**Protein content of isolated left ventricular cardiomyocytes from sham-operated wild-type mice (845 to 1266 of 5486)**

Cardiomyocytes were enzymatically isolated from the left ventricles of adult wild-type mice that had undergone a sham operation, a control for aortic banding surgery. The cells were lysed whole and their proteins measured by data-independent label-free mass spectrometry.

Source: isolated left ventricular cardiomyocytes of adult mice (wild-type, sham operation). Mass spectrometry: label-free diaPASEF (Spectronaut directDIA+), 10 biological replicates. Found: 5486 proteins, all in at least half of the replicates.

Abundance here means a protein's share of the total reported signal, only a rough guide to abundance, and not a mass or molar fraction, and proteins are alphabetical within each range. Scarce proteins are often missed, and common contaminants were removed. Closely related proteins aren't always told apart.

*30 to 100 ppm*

| gene | accession | name |
| --- | --- | --- |
| 014 | 014 |  |
| Abcb1a | P21447 | ATP-dependent translocase ABCB1 |
| Abcc1 | O35379 | Multidrug resistance-associated protein 1 |
| Abcc8 | B2RUS7 | ATP-binding cassette, sub-family C (CFTR/MRP), member 8 |
| Abcc9 | P70170 | ATP-binding cassette sub-family C member 9 |
| Abcd3 | P55096 | ATP-binding cassette sub-family D member 3 |
| Abce1 | P61222 | ATP-binding cassette sub-family E member 1 |
| Abhd10 | Q6PE15 | Palmitoyl-protein thioesterase ABHD10, mitochondrial |
| Abhd12 | Q99LR1 | Lysophosphatidylserine lipase ABHD12 |
| Abhd16a | Q9Z1Q2 | Phosphatidylserine lipase ABHD16A |
| Ablim1 | E9Q9C1 | Actin-binding LIM protein 1 |
| Actn1 | A1BN54 | Actinin, alpha 1 |
| Actr3 | Q99JY9 | Actin-related protein 3 |
| Acyp2 | P56375 | Acylphosphatase-2 |
| Adh1 | P00329 | Alcohol dehydrogenase 1 |
| Adprhl1 | A0A0N4SVK8 | ADP-ribosylhydrolase like 1 |
| Afg3l1 | Q920A7 | Mitochondrial inner membrane m-AAA protease component AFG3L1 |
| Agl | F8VPN4 | Glycogen debranching enzyme |
| Ahcy | P50247 | Adenosylhomocysteinase |
| Ahnak | E9Q616 | AHNAK nucleoprotein (desmoyokin) |
| Ak4 | Q9WUR9 | Adenylate kinase 4, mitochondrial |
| Akr1a1 | Q9JII6 | Aldo-keto reductase family 1 member A1 |
| Aldh1a1 | P24549 | Aldehyde dehydrogenase 1A1 |
| Aldh7a1 | Q9DBF1 | Alpha-aminoadipic semialdehyde dehydrogenase |
| Aldh9a1 | Q9JLJ2 | 4-trimethylaminobutyraldehyde dehydrogenase |
| Ampd3 | O08739 | AMP deaminase 3 |
| Ank2 | Q8C8R3 | Ankyrin-2 |
| Anpep | P97449 | Aminopeptidase N |
| Anxa11 | P97384 | Annexin A11 |
| Anxa3 | O35639 | Annexin A3 |
| Anxa7 | Q07076 | Annexin A7 |
| Ap2a2 | P17427 | AP-2 complex subunit alpha-2 |
| Ap2b1 | Q9DBG3 | AP-2 complex subunit beta |
| Ap2s1 | P62743 | AP-2 complex subunit sigma |
| Apmap | Q9D7N9 | Adipocyte plasma membrane-associated protein |
| Apoh | Q01339 | Beta-2-glycoprotein 1 |
| Arhgap1 | Q5FWK3 | Rho GTPase-activating protein 1 |
| Arpc1b | Q9WV32 | Actin-related protein 2/3 complex subunit 1B |
| Aspn | Q99MQ4 | Asporin |
| Atp2b1 | G5E829 | Plasma membrane calcium-transporting ATPase 1 |
| Atpaf1 | Q811I0 | ATP synthase mitochondrial F1 complex assembly factor 1 |
| Bak1 | O08734 | Bcl-2 homologous antagonist/killer |
| Bcap31 | Q61335 | B-cell receptor-associated protein 31 |
| Bckdk | O55028 | Branched-chain alpha-ketoacid dehydrogenase kinase |
| Bcl2l1 | Q64373 | Bcl-2-like protein 1 |
| Bcs1l | Q9CZP5 | Mitochondrial chaperone BCS1 |
| Bgn | P28653 | Biglycan |
| Bpnt1 | Q9Z0S1 | 3'(2'),5'-bisphosphate nucleotidase 1 |
| Bst2 | Q8R2Q8 | Bone marrow stromal antigen 2 |
| Bzw2 | Q91VK1 | eIF5-mimic protein 1 |
| C5 | P06684 | Complement C5 |
| Cav3 | P51637 | Caveolin-3 |
| Cavin4 | A2AMM0 | Caveolae-associated protein 4 |
| Cct3 | P80318 | T-complex protein 1 subunit gamma |
| Cct4 | P80315 | T-complex protein 1 subunit delta |
| Cct6a | P80317 | T-complex protein 1 subunit zeta |
| Cct8 | P42932 | T-complex protein 1 subunit theta |
| Cdipt | Q8VDP6 | CDP-diacylglycerol--inositol 3-phosphatidyltransferase |
| Cds2 | Q99L43 | Phosphatidate cytidylyltransferase 2 |
| Cenpv | Q9CXS4 | Centromere protein V |
| Cisd2 | Q9CQB5 | CDGSH iron-sulfur domain-containing protein 2 |
| Cisd3 | B1AR13 | CDGSH iron-sulfur domain-containing protein 3, mitochondrial |
| Ckb | Q04447 | Creatine kinase B-type |
| Clic1 | Q9Z1Q5 | Chloride intracellular channel protein 1 |
| Clpb | Q60649 | Mitochondrial disaggregase |
| Cluh | A0A0R4J140 | Clustered mitochondria protein homolog |
| Cmc1 | Q9CPZ8 | COX assembly mitochondrial protein homolog |
| Cmc2 | Q8K199 | COX assembly mitochondrial protein 2 homolog |
| Cnrip1 | Q5M8N0 | CB1 cannabinoid receptor-interacting protein 1 |
| Col6a6 | Q8C6K9 | Collagen alpha-6(VI) chain |
| Comt | O88587 | Catechol O-methyltransferase |
| Copa | Q8CIE6 | Coatomer subunit alpha |
| Coro1b | Q9WUM3 | Coronin-1B |
| Coro1c | Q9WUM4 | Coronin-1C |
| Coro6 | Q920M5 | Coronin-6 |
| Cox14 | Q8BH51 | Cytochrome c oxidase assembly protein COX14 |
| Cox7a2l | Q61387 | Cytochrome c oxidase subunit 7A2-like, mitochondrial |
| Cracdl | E9Q3M9 | Capping protein inhibiting regulator of actin like |
| Cspg4 | Q8VHY0 | Chondroitin sulfate proteoglycan 4 |
| Ctnna3 | Q65CL1 | Catenin alpha-3 |
| Ctnnd1 | P30999 | Catenin delta-1 |
| Ctsb | P10605 | Cathepsin B |
| Ctsz | Q9WUU7 | Cathepsin Z |
| Cul9 | Q80TT8 | Cullin-9 |
| Cyfip1 | Q7TMB8 | Cytoplasmic FMR1-interacting protein 1 |
| Dap3 | Q9ER88 | Small ribosomal subunit protein mS29 |
| Dars2 | Q8BIP0 | Aspartate--tRNA ligase, mitochondrial |
| Dctn3 | Q9Z0Y1 | Dynactin subunit 3 |
| Ddah2 | Q99LD8 | Putative hydrolase DDAH2 |
| Ddb1 | Q3U1J4 | DNA damage-binding protein 1 |
| Ddx1 | Q91VR5 | ATP-dependent RNA helicase DDX1 |
| Ddx39a | Q8VDW0 | ATP-dependent RNA helicase DDX39A |
| Ddx39b | Q9Z1N5 | Spliceosome RNA helicase Ddx39b |
| Ddx3x | Q62167 | ATP-dependent RNA helicase DDX3X |
| Dguok | Q9QX60 | Deoxyguanosine kinase, mitochondrial |
| Dhrs1 | Q99L04 | Dehydrogenase/reductase SDR family member 1 |
| Dhrs7b | Q99J47 | Dehydrogenase/reductase SDR family member 7B |
| Dhx9 | A0A087WPL5 | RNA helicase |
| Diablo | Q9JIQ3 | Diablo IAP-binding mitochondrial protein |
| Dmac2l | Q9CRA7 | ATP synthase subunit s, mitochondrial |
| Dnajb4 | Q9D832 | DnaJ homolog subfamily B member 4 |
| Dnajc19 | Q9CQV7 | Mitochondrial import inner membrane translocase subunit TIM14 |
| Dnlz | Q9D113 | DNL-type zinc finger protein |
| Dnm1l | Q8K1M6 | Dynamin-1-like protein |
| Dnpep | Q9Z2W0 | Aspartyl aminopeptidase |
| Dtymk | P97930 | Thymidylate kinase |
| Dynll1 | P63168 | Dynein light chain 1, cytoplasmic |
| Dynll2 | Q9D0M5 | Dynein light chain 2, cytoplasmic |
| Ears2 | Q9CXJ1 | Nondiscriminating glutamyl-tRNA synthetase EARS2, mitochondrial |
| Eef1g | Q9D8N0 | Elongation factor 1-gamma |
| Eif2s3x | Q9Z0N1 | Eukaryotic translation initiation factor 2 subunit 3, X-linked |
| Eif3a | P23116 | Eukaryotic translation initiation factor 3 subunit A |
| Eif3b | Q8JZQ9 | Eukaryotic translation initiation factor 3 subunit B |
| Eif3c | Q8R1B4 | Eukaryotic translation initiation factor 3 subunit C |
| Emc3 | Q99KI3 | ER membrane protein complex subunit 3 |
| Eno2 | P17183 | Gamma-enolase |
| Entpd1 | P55772 | Ectonucleoside triphosphate diphosphohydrolase 1 |
| Entpd2 | O55026 | Ectonucleoside triphosphate diphosphohydrolase 2 |
| Eprs1 | Q8CGC7 | Bifunctional glutamate/proline--tRNA ligase |
| Erap1 | Q9EQH2 | Endoplasmic reticulum aminopeptidase 1 |
| Erp29 | P57759 | Endoplasmic reticulum resident protein 29 |
| Esd | Q9R0P3 | S-formylglutathione hydrolase |
| Etfrf1 | Q91V16 | Electron transfer flavoprotein regulatory factor 1 |
| Ezr | P26040 | Ezrin |
| F10 | O88947 | Coagulation factor X |
| F11r | O88792 | Junctional adhesion molecule A |
| Fam234a | Q8C0Z1 | Protein FAM234A |
| Farsb | Q9WUA2 | Phenylalanine--tRNA ligase beta subunit |
| Fau | P62862 | Ubiquitin-like FUBI-ribosomal protein eS30 fusion protein |
| Fbln5 | Q9WVH9 | Fibulin-5 |
| Fdxr | Q61578 | NADPH:adrenodoxin oxidoreductase, mitochondrial |
| Fgb | Q8K0E8 | Fibrinogen beta chain |
| Fgg | Q8VCM7 | Fibrinogen gamma chain |
| Fhl1 | A2AEX8 | Four and a half LIM domains 1 |
| Fitm2 | P59266 | Acyl-coenzyme A diphosphatase FITM2 |
| Fmo1 | P50285 | Flavin-containing monooxygenase 1 |
| Fscn1 | Q61553 | Fascin |
| Gadd45gip1 | Q9CR59 | Large ribosomal subunit protein mL64 |
| Gdpd1 | Q9CRY7 | Lysophospholipase D GDPD1 |
| Gfm2 | Q8R2Q4 | Ribosome-releasing factor 2, mitochondrial |
| Ghitm | Q91VC9 | Growth hormone-inducible transmembrane protein |
| Glg1 | Q61543 | Golgi apparatus protein 1 |
| Glrx5 | Q80Y14 | Glutaredoxin-related protein 5, mitochondrial |
| Gls | D3Z7P3 | Glutaminase kidney isoform, mitochondrial |
| Gm49804 | A0A3B2W864 | diphosphoinositol-polyphosphate diphosphatase |
| Gnai2 | P08752 | Guanine nucleotide-binding protein G(i) subunit alpha-2 |
| Gnaq | P21279 | Guanine nucleotide-binding protein G(q) subunit alpha |
| Gng5 | Q80SZ7 | Guanine nucleotide-binding protein G(I)/G(S)/G(O) subunit gamma-5 |
| Gsk3b | Q9WV60 | Glycogen synthase kinase-3 beta |
| Gsta3 | P30115 | Glutathione S-transferase A3 |
| Gsto1 | O09131 | Glutathione S-transferase omega-1 |
| Gstp1 | P19157 | Glutathione S-transferase P 1 |
| Gstz1 | A0A1Y7VJZ2 | maleylacetoacetate isomerase |
| Guf1 | Q8C3X4 | Translation factor Guf1, mitochondrial |
| Gys1 | Q9Z1E4 | Glycogen [starch] synthase, muscle |
| H1-1 | P43275 | Histone H1.1 |
| H1-2 | P15864 | Histone H1.2 |
| H2-K1 | P01901 | H-2 class I histocompatibility antigen, K-B alpha chain |
| H2ac20 | Q64523 | Histone H2A type 2-C |
| H2bc21 | Q64524 | Histone H2B type 2-E |
| Hacd1 | Q9QY80 | Very-long-chain (3R)-3-hydroxyacyl-CoA dehydratase 1 |
| Hars2 | Q99KK9 | Histidine--tRNA ligase, mitochondrial |
| Hdhd5 | Q91WM2 | Haloacid dehalogenase-like hydrolase domain-containing 5 |
| Higd1a | Q9JLR9 | HIG1 domain family member 1A, mitochondrial |
| Hmgb2 | P30681 | High mobility group protein B2 |
| Hmgb3 | O54879 | High mobility group protein B3 |
| Hnrnpa3 | Q8BG05 | Heterogeneous nuclear ribonucleoprotein A3 |
| Hnrnpab | Q99020 | Heterogeneous nuclear ribonucleoprotein A/B |
| Hnrnpd | Q60668 | Heterogeneous nuclear ribonucleoprotein D0 |
| Hnrnpm | Q9D0E1 | Heterogeneous nuclear ribonucleoprotein M |
| Hsd17b12 | O70503 | Very-long-chain 3-oxoacyl-CoA reductase |
| Hsdl1 | Q8BTX9 | Inactive hydroxysteroid dehydrogenase-like protein 1 |
| Hspa1l | P16627 | Heat shock 70 kDa protein 1-like |
| Hspa4 | Q3U2G2 | Heat shock 70 kDa protein 4 |
| Htatip2 | Q9Z2G9 | Protein HTATIP2 |
| Htra2 | Q9JIY5 | Serine protease HTRA2, mitochondrial |
| Ide | Q8CGB9 | Insulin degrading enzyme |
| Igf2r | Q07113 | Cation-independent mannose-6-phosphate receptor |
| Igkv1-99 | P01631 | Ig kappa chain V-II region 26-10 |
| Ilk | O55222 | Scaffold protein ILK |
| Inpp5a | Q7TNC9 | Inositol polyphosphate-5-phosphatase A |
| Irgm1 | Q60766 | Immunity-related GTPase family M protein 1 |
| Iscu | Q9D7P6 | Iron-sulfur cluster assembly enzyme ISCU |
| Itga1 | Q3V3R4 | Integrin alpha-1 |
| Itga5 | P11688 | Integrin alpha-5 |
| Kif1b | Q60575 | Kinesin-like protein KIF1B |
| Klkb1 | P26262 | Plasma kallikrein |
| Kpnb1 | P70168 | Importin subunit beta-1 |
| Lamp2 | P17047 | Lysosome-associated membrane glycoprotein 2 |
| Lbr | Q3U9G9 | Delta(14)-sterol reductase LBR |
| Lims1 | Q99JW4 | LIM and senescent cell antigen-like-containing domain protein 1 |
| Lrrc10 | Q8K3W2 | Leucine-rich repeat-containing protein 10 |
| Lta4h | P24527 | Leukotriene A-4 hydrolase |
| Maip1 | Q8BHE8 | m-AAA protease-interacting protein 1, mitochondrial |
| Mcam | Q8R2Y2 | Cell surface glycoprotein MUC18 |
| Mcee | Q9D1I5 | Methylmalonyl-CoA epimerase, mitochondrial |
| Mcm4 | P49717 | DNA replication licensing factor MCM4 |
| Mcur1 | Q9CXD6 | Mitochondrial calcium uniporter regulator 1 |
| Mecr | Q9DCS3 | Enoyl-[acyl-carrier-protein] reductase, mitochondrial |
| Mettl7a1 | Q8C6B0 | Methyltransferase like 7A1 |
| Mif | P34884 | Macrophage migration inhibitory factor |
| Mlec | Q6ZQI3 | Malectin |
| Mmab | Q9D273 | Corrinoid adenosyltransferase MMAB |
| Mospd1 | Q8VEL0 | Motile sperm domain-containing protein 1 |
| Mpst | Q99J99 | 3-mercaptopyruvate sulfurtransferase |
| Mpv17 | P19258 | Mitochondrial inner membrane protein Mpv17 |
| Mrpl1 | Q99N96 | Large ribosomal subunit protein uL1m |
| Mrpl11 | Q9CQF0 | Large ribosomal subunit protein uL11m |
| Mrpl12 | Q9DB15 | Large ribosomal subunit protein bL12m |
| Mrpl13 | Q9D1P0 | Large ribosomal subunit protein uL13m |
| Mrpl14 | Q9D1I6 | Large ribosomal subunit protein uL14m |
| Mrpl15 | Q9CPR5 | Large ribosomal subunit protein uL15m |
| Mrpl17 | Q9D8P4 | Large ribosomal subunit protein bL17m |
| Mrpl18 | Q9CQL5 | Large ribosomal subunit protein uL18m |
| Mrpl19 | Q9D338 | Large ribosomal subunit protein bL19m |
| Mrpl2 | Q9D773 | Large ribosomal subunit protein uL2m |
| Mrpl20 | Q9CQL4 | Large ribosomal subunit protein bL20m |
| Mrpl21 | Q9D1N9 | Large ribosomal subunit protein bL21m |
| Mrpl22 | Q8BU88 | Large ribosomal subunit protein uL22m |
| Mrpl28 | Q9D1B9 | Large ribosomal subunit protein bL28m |
| Mrpl3 | Q99N95 | Large ribosomal subunit protein uL3m |
| Mrpl38 | Q8K2M0 | Large ribosomal subunit protein mL38 |
| Mrpl44 | Q9CY73 | Large ribosomal subunit protein mL44 |
| Mrpl45 | Q9D0Q7 | Large ribosomal subunit protein mL45 |
| Mrpl47 | Q8K2Y7 | Large ribosomal subunit protein uL29m |
| Mrpl48 | A0A140LHT6 | Mitochondrial ribosomal protein L48 |
| Mrpl50 | Q8VDT9 | Large ribosomal subunit protein mL50 |
| Mrpl51 | Q9CPY1 | Large ribosomal subunit protein mL51 |
| Mrpl58 | Q8R035 | Large ribosomal subunit protein mL62 |
| Mrps15 | Q9DC71 | Small ribosomal subunit protein uS15m |
| Mrps17 | Q9CQE3 | Small ribosomal subunit protein uS17m |
| Mrps2 | Q924T2 | Small ribosomal subunit protein uS2m |
| Mrps22 | Q9CXW2 | Small ribosomal subunit protein mS22 |
| Mrps25 | Q9D125 | Small ribosomal subunit protein mS25 |
| Mrps27 | Q8BK72 | Small ribosomal subunit protein mS27 |
| Mrps28 | Q9CY16 | Small ribosomal subunit protein bS1m |
| Mrps33 | Q9D2R8 | Small ribosomal subunit protein mS33 |
| Mterf2 | Q8BKY8 | Transcription termination factor 2, mitochondrial |
| Mtres1 | Q9CQF4 | Mitochondrial transcription rescue factor 1 |
| Mydgf | Q9CPT4 | Myeloid-derived growth factor |
| Myh10 | Q61879 | Myosin-10 |
| Myl12b | Q3THE2 | Myosin regulatory light chain 12B |
| Myl6 | Q60605 | Myosin light polypeptide 6 |
| Mylk | Q6PDN3 | Myosin light chain kinase, smooth muscle |
| Myo18a | Q9JMH9 | Unconventional myosin-XVIIIa |
| Mypn | Q5DTJ9 | Myopalladin |
| Nadk2 | Q8C5H8 | NAD kinase 2, mitochondrial |
| Nars2 | Q8BGV0 | Asparaginyl-tRNA synthetase |
| Naxd | Q9CZ42 | ATP-dependent (S)-NAD(P)H-hydrate dehydratase |
| Ncbp2as2 | A0A0J9YTR2 | RIKEN cDNA 0610012G03 gene |
| Ncln | Q8VCM8 | BOS complex subunit NCLN |
| Ndufaf7 | Q9CWG8 | Protein arginine methyltransferase NDUFAF7, mitochondrial |
| Ndufv3 | Q3U422 | NADH dehydrogenase [ubiquinone] flavoprotein 3, mitochondrial |
| Nedd4 | P46935 | E3 ubiquitin-protein ligase NEDD4 |
| Nes | Q6P5H2 | Nestin |
| Nmnat3 | Q99JR6 | Nicotinamide/nicotinic acid mononucleotide adenylyltransferase 3 |
| Nono | Q99K48 | Non-POU domain-containing octamer-binding protein |
| Npepps | Q11011 | Puromycin-sensitive aminopeptidase |
| Nrap | Q80XB4 | Nebulin-related-anchoring protein |
| Nras | P08556 | GTPase NRas |
| Nrm | Q8VC65 | Nurim |
| Nudt2 | P56380 | Bis(5'-nucleosyl)-tetraphosphatase [asymmetrical] |
| Nudt6 | Q8CH40 | Nucleoside diphosphate-linked moiety X motif 6 |
| Nudt8 | Q9CR24 | Mitochondrial coenzyme A diphosphatase NUDT8 |
| Ociad1 | Q9CRD0 | OCIA domain-containing protein 1 |
| Oxsm | Q9D404 | 3-oxoacyl-[acyl-carrier-protein] synthase, mitochondrial |
| Pacsin3 | Q99JB8 | Protein kinase C and casein kinase II substrate protein 3 |
| Park7 | Q99LX0 | Parkinson disease protein 7 homolog |
| Pcbp1 | P60335 | Poly(rC)-binding protein 1 |
| Pcbp2 | Q61990 | Poly(rC)-binding protein 2 |
| Pcyox1 | Q9CQF9 | Prenylcysteine oxidase 1 |
| Pdf | S4R2K0 | Peptide deformylase, mitochondrial |
| Pdk4 | O70571 | [Pyruvate dehydrogenase (acetyl-transferring)] kinase isozyme 4, mitochondrial |
| Pdp1 | A2AJP9 | Pyruvate dehydrogenase phosphatase catalytic subunit 1 |
| Pgam1 | Q9DBJ1 | Phosphoglycerate mutase 1 |
| Pgam5 | Q8BX10 | Serine/threonine-protein phosphatase PGAM5, mitochondrial |
| Pgm5 | Q8BZF8 | Phosphoglucomutase-like protein 5 |
| Picalm | Q7M6Y3 | Phosphatidylinositol-binding clathrin assembly protein |
| Plbd1 | Q8VCI0 | Phospholipase B-like 1 |
| Plxnb2 | B2RXS4 | Plexin-B2 |
| Pnp | P23492 | Purine nucleoside phosphorylase |
| Pnpla8 | Q8K1N1 | Calcium-independent phospholipase A2-gamma |
| Popdc1 | Q9ES83 | Popeye domain-containing protein 1 |
| Ppp1cb | P62141 | Serine/threonine-protein phosphatase PP1-beta catalytic subunit |
| Ppp1cc | P63087 | Serine/threonine-protein phosphatase PP1-gamma catalytic subunit |
| Ppp2cb | P62715 | Serine/threonine-protein phosphatase 2A catalytic subunit beta isoform |
| Prkag1 | O54950 | 5'-AMP-activated protein kinase subunit gamma-1 |
| Prodh | Q9WU79 | Proline dehydrogenase 1, mitochondrial |
| Prxl2a | Q9CYH2 | Peroxiredoxin-like 2A |
| Psma1 | Q9R1P4 | Proteasome subunit alpha type-1 |
| Psma2 | P49722 | Proteasome subunit alpha type-2 |
| Psma3 | O70435 | Proteasome subunit alpha type-3 |
| Psma4 | Q9R1P0 | Proteasome subunit alpha type-4 |
| Psma5 | Q9Z2U1 | Proteasome subunit alpha type-5 |
| Psma6 | Q9QUM9 | Proteasome subunit alpha type-6 |
| Psma7 | Q9Z2U0 | Proteasome subunit alpha type-7 |
| Psmb2 | Q9R1P3 | Proteasome subunit beta type-2 |
| Psmb4 | P99026 | Proteasome subunit beta type-4 |
| Psmb6 | Q60692 | Proteasome subunit beta type-6 |
| Psmc2 | P46471 | 26S proteasome regulatory subunit 7 |
| Psmd2 | Q8VDM4 | 26S proteasome non-ATPase regulatory subunit 2 |
| Psmd3 | P14685 | 26S proteasome non-ATPase regulatory subunit 3 |
| Psmd7 | P26516 | 26S proteasome non-ATPase regulatory subunit 7 |
| Ptgds | O09114 | Prostaglandin-H2 D-isomerase |
| Ptms | Q9D0J8 | Parathymosin |
| Ptrh2 | Q8R2Y8 | Peptidyl-tRNA hydrolase 2, mitochondrial |
| Pura | P42669 | Transcriptional activator protein Pur-alpha |
| Pxmp2 | Q5D073 | Peroxisomal membrane protein 2 |
| Rab13 | Q9DD03 | Ras-related protein Rab-13 |
| Rab5b | P61021 | Ras-related protein Rab-5B |
| Rac2 | Q05144 | Ras-related C3 botulinum toxin substrate 2 |
| Rdh14 | Q9ERI6 | Retinol dehydrogenase 14 |
| Rhot2 | Q8JZN7 | Mitochondrial Rho GTPase 2 |
| Rpl19 | P84099 | Large ribosomal subunit protein eL19 |
| Rpl29 | P47915 | Large ribosomal subunit protein eL29 |
| Rpl36a | P83882 | Large ribosomal subunit protein eL42 |
| Rpl37 | Q9D823 | Large ribosomal subunit protein eL37 |
| Rpl38 | Q9JJI8 | Large ribosomal subunit protein eL38 |
| Rpl39 | P62892 | Large ribosomal subunit protein eL39 |
| Rplp2 | P99027 | Large ribosomal subunit protein P2 |
| Rpn2 | Q9DBG6 | Dolichyl-diphosphooligosaccharide--protein glycosyltransferase subunit 2 |
| Rps12 | P63323 | Small ribosomal subunit protein eS12 |
| Rps17 | P63276 | Small ribosomal subunit protein eS17 |
| Rps24 | P62849 | Small ribosomal subunit protein eS24 |
| Rps29 | P62274 | Small ribosomal subunit protein uS14 |
| Rtcb | Q99LF4 | RNA-splicing ligase RtcB homolog |
| S100a11 | P50543 | Protein S100-A11 |
| Sar1a | Q99JZ4 | SAR1 gene homolog A (S. cerevisiae) |
| Scaf8 | Q6DID3 | SR-related and CTD-associated factor 8 |
| Sco1 | Q5SUC9 | Protein SCO1 homolog, mitochondrial |
| Sdhaf1 | Q3U276 | Succinate dehydrogenase assembly factor 1, mitochondrial |
| Sec11a | Q9R0P6 | Signal peptidase complex catalytic subunit SEC11A |
| Sec23a | Q01405 | Protein transport protein Sec23A |
| Sec61a2 | Q9JLR1 | Protein transport protein Sec61 subunit alpha isoform 2 |
| Sec61b | Q9CQS8 | Protein transport protein Sec61 subunit beta |
| Selenbp1 | P17563 | Methanethiol oxidase |
| Selenot | P62342 | Thioredoxin reductase-like selenoprotein T |
| Septin9 | Q80UG5 | Septin-9 |
| Serpinc1 | P32261 | Antithrombin-III |
| Serpinf1 | P97298 | Pigment epithelium-derived factor |
| Sfpq | Q8VIJ6 | Splicing factor, proline- and glutamine-rich |
| Sh3bgrl3 | Q91VW3 | SH3 domain-binding glutamic acid-rich-like protein 3 |
| Sirt3 | Q8R104 | NAD-dependent protein deacetylase sirtuin-3 |
| Slc12a7 | Q9WVL3 | Solute carrier family 12 member 7 |
| Slc25a19 | Q9DAM5 | Mitochondrial thiamine pyrophosphate carrier |
| Slc25a51 | Q5HZI9 | Mitochondrial nicotinamide adenine dinucleotide transporter SLC25A51 |
| Slc35a4 | A0A087WQH8 | Solute carrier family 35, member A4 |
| Slc44a2 | Q8BY89 | Choline transporter-like protein 2 |
| Smim5 | Q8BT42 | Small integral membrane protein 5 |
| Snd1 | Q78PY7 | Staphylococcal nuclease domain-containing protein 1 |
| Snrpd3 | P62320 | Small nuclear ribonucleoprotein Sm D3 |
| Snrpg | P62309 | Small nuclear ribonucleoprotein G |
| Sorbs1 | A0A5F8MPJ2 | Sorbin and SH3 domain containing 1 |
| Spcs3 | Q6ZWQ7 | Signal peptidase complex subunit 3 |
| Spg7 | Q3ULF4 | Mitochondrial inner membrane m-AAA protease component paraplegin |
| Srpra | Q9DBG7 | Signal recognition particle receptor subunit alpha |
| Srprb | P47758 | Signal recognition particle receptor subunit beta |
| Steap4 | Q923B6 | Metalloreductase STEAP4 |
| Stom | P54116 | Stomatin |
| Stoml2 | Q99JB2 | Stomatin-like protein 2, mitochondrial |
| Stt3a | P46978 | Dolichyl-diphosphooligosaccharide--protein glycosyltransferase subunit STT3A |
| Supv3l1 | Q80YD1 | ATP-dependent RNA helicase SUPV3L1, mitochondrial |
| Surf1 | P09925 | Surfeit locus protein 1 |
| Syngr1 | O55100 | Synaptogyrin-1 |
| Syngr2 | O55101 | Synaptogyrin-2 |
| Sypl1 | O09117 | Synaptophysin-like protein 1 |
| Tagln | P37804 | Transgelin |
| Taldo1 | Q93092 | Transaldolase |
| Tardbp | Q921F2 | TAR DNA-binding protein 43 |
| Tars2 | Q3UQ84 | Threonine--tRNA ligase, mitochondrial |
| Tecrl | Q8BFZ1 | Trans-2,3-enoyl-CoA reductase-like |
| Tefm | Q5SSK3 | Transcription elongation factor, mitochondrial |
| Telo2 | Q9DC40 | Telomere length regulation protein TEL2 homolog |
| Tha1 | Q6XPS7 | L-threonine aldolase |
| Thoc2 | B1AZI6 | THO complex subunit 2 |
| Thy1 | P01831 | Thy-1 membrane glycoprotein |
| Timm17a | Q9Z0V8 | Mitochondrial import inner membrane translocase subunit Tim17-A |
| Timm22 | Q9CQ85 | Mitochondrial import inner membrane translocase subunit Tim22 |
| Timm23 | A0A2I3BS49 | Translocase of inner mitochondrial membrane 23 |
| Timm9 | Q9WV98 | Mitochondrial import inner membrane translocase subunit Tim9 |
| Tinagl1 | Q99JR5 | Tubulointerstitial nephritis antigen-like |
| Tkt | P40142 | Transketolase |
| Tln2 | A0A1L1SQ51 | Talin 2 |
| Tm9sf2 | P58021 | Transmembrane 9 superfamily member 2 |
| Tmco1 | Q921L3 | Calcium load-activated calcium channel |
| Tmed10 | Q9D1D4 | Transmembrane emp24 domain-containing protein 10 |
| Tmed4 | Q8R1V4 | Transmembrane emp24 domain-containing protein 4 |
| Tmed5 | Q9CXE7 | Transmembrane emp24 domain-containing protein 5 |
| Tmed9 | Q99KF1 | Transmembrane emp24 domain-containing protein 9 |
| Tmem167a | Q9CR64 | Protein kish-A |
| Tmem177 | Q8BPE4 | Transmembrane protein 177 |
| Tmem205 | Q91XE8 | Transmembrane protein 205 |
| Tmem223 | Q9CQE2 | Transmembrane protein 223 |
| Tmx1 | Q8VBT0 | Thioredoxin-related transmembrane protein 1 |
| Tmx4 | Q8C0L0 | Thioredoxin-related transmembrane protein 4 |
| Tns1 | A0A087WQM0 | Tensin 1 |
| Tomm22 | Q9CPQ3 | Mitochondrial import receptor subunit TOM22 homolog |
| Top2b | Q64511 | DNA topoisomerase 2-beta |
| Tpp1 | O89023 | Tripeptidyl-peptidase 1 |
| Trdn | E9Q9K5 | Triadin |
| Trim42 | Q9D2H5 | Tripartite motif-containing protein 42 |
| Trmu | Q9DAT5 | Mitochondrial tRNA-specific 2-thiouridylase 1 |
| Trnt1 | Q8K1J6 | CCA tRNA nucleotidyltransferase 1, mitochondrial |
| Tspan9 | D3YXN7 | Tetraspanin 9 |
| Tuba4a | P68368 | Tubulin alpha-4A chain |
| Tubb4a | Q9D6F9 | Tubulin beta-4A chain |
| Txn | P10639 | Thioredoxin |
| Uba1 | Q02053 | Ubiquitin-like modifier-activating enzyme 1 |
| Ube2n | P61089 | Ubiquitin-conjugating enzyme E2 N |
| Ucp3 | P56501 | Putative mitochondrial transporter UCP3 |
| Ugp2 | Q91ZJ5 | UTP--glucose-1-phosphate uridylyltransferase |
| Unc45b | Q8CGY6 | Protein unc-45 homolog B |
| Uqcrh | P99028 | Cytochrome b-c1 complex subunit 6, mitochondrial |
| Vars2 | Q3U2A8 | Valine--tRNA ligase, mitochondrial |
| Vat1 | Q62465 | Synaptic vesicle membrane protein VAT-1 homolog |
| Vmp1 | Q99KU0 | Vacuole membrane protein 1 |
| Vps26a | P40336 | Vacuolar protein sorting-associated protein 26A |
| Yars2 | Q8BYL4 | Tyrosine--tRNA ligase, mitochondrial |
| Ywhab | Q9CQV8 | 14-3-3 protein beta/alpha |
| Ywhah | P68510 | 14-3-3 protein eta |
| Ywhaq | P68254 | 14-3-3 protein theta |
| Zc3h7b | F8VPP8 | Zinc finger CCCH type containing 7B |